Cbln4 (Cerebellin-4) in Mus musculus

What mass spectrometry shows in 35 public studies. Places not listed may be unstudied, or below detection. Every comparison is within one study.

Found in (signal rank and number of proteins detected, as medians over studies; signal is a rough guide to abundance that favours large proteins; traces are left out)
  pluripotent stem cells [#180 of 7000 (1 study)]
  somatosensory cortex [#100 of 250 (1 study)]
  cerebrospinal fluid [#480 of 1900 (4 studies, 420 to 1100)]
  astrocytes [#1400 of 6200 (1 study)]
  microglia [#1800 of 6100 (8 studies, middle half 730 to 3200)]
  cultured microglia [#2200 of 7000 (1 study)]
  blood myeloid cells [#2100 of 6000 (1 study)]
  hypothalamus [#2900 of 6700 (4 studies, 31 to 4200)]
  jejunum [#3500 of 7600 (2 studies, 800 to 6100)]
  hippocampus [#3200 of 5300 (5 studies, 38 to 3900)]
  cerebral cortex [#3800 of 6800 (1 study)]
  thalamus [#5100 of 8800 (1 study)]

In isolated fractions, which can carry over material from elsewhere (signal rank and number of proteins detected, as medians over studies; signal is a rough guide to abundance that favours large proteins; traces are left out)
  pluripotent stem cells, chromatin [#160 of 5600 (1 study)]
  brain, peptide fraction (molecular weight cut-off filtrate) [#56 of 630 (1 study)]
  brain microvessels, microvascular fragments [#1900 of 9100 (1 study)]

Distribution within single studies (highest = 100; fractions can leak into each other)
  microglia 100, cultured microglia 66
  paw skin 100, sciatic nerve 27, dorsal spinal cord 14
  tectum 100, hippocampus 80, frontal cortex 78, striatum 74, down to cerebellum 15

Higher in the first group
  pexidartinib (PLX3397) microglia depletion vs untreated control, in cerebrospinal fluid of 3-month-old C57BL/6J mice: 1.6x (n=9)

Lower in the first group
  4 weeks vs 1 week of age, in brain of C57BL/6J mice: 1.6x (n=9)
  APP NL-G-F knock-in vs wild type, 12 months old, in CD11b-positive microglia isolated from cerebrum of mice: 2.2x (n=3)

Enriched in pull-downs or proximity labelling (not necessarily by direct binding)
  anti-gephyrin DARPin-hFc 27G2 pull-down vs control DARPin E3_5-hFc pull-down, in pull-downs with anti-gephyrin or control binders from cortex and hippocampus lysates of adult C57BL/6J mice: quantified only in DARPin 27G2 (n=3, technical repeats)
  RACK2 pull-down vs beads without RACK2, in pull-downs with avidin beads from mouse liver lysate: 2.1x (n=2)
  Anxa1-Cre APEX2 pull-down vs Cre-negative control, Lrrk2 G2019S vehicle, in streptavidin pull-downs of APEX2-biotinylated proteins from the striatum of adult mice with Anxa1-Cre-targeted dopamine axons: 20x (n=3)
  Anxa1-Cre APEX2 pull-down vs Cre-negative control, Lrrk2 G2019S vehicle, in streptavidin pull-downs of APEX2-biotinylated proteins from the substantia nigra pars compacta of adult mice with Anxa1-Cre-targeted dopamine neurons: quantified only in G2019S vehicle (n=3)

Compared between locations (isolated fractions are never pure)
  cerebellum vs frontal cortex, in Mus musculus: 4.6x lower (n=8)
  dorsal spinal cord vs dorsal root ganglia, in Mus musculus: 6.9x lower (n=6)